# PF3D7_1003600 Inner membrane complex protein 1c, putative, Plasmodium falciparum

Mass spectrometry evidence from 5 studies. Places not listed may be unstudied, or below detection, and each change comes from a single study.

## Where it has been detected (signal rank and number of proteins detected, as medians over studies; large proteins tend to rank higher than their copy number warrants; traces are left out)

* gametocytes	no. 250 of 4300 (1 study)
* cultured cells	no. 780 of 3800 (2 studies, 680 to 890)
* asexual blood stage (Plasmodium falciparum with Homo sapiens)	no. 3900 of 5900 (1 study)

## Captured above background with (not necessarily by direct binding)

* PhIL1-BirA-GFP with biotin vs wild-type 3D7 with biotin — streptavidin pull-downs from Plasmodium falciparum PfPhIL1-BirA-GFP blood-stage parasites vs streptavidin pull-downs from Plasmodium falciparum 3D7 blood-stage parasites — 24x (n=2)
* PhIL1-BirA-GFP with biotin vs wild-type 3D7 with biotin — streptavidin pull-downs from Plasmodium falciparum PfPhIL1-BirA-GFP blood-stage parasites, biotinylated peptide eluate vs streptavidin pull-downs from Plasmodium falciparum 3D7 blood-stage parasites, biotinylated peptide eluate — 8.8x (n=2)
* PfSAMS-GFP-BirA pull-down vs wild-type NF54 control pull-down — streptavidin pull-downs from schizont-stage Plasmodium falciparum NF54 parasites cultured in human erythrocytes — 19x (n=3)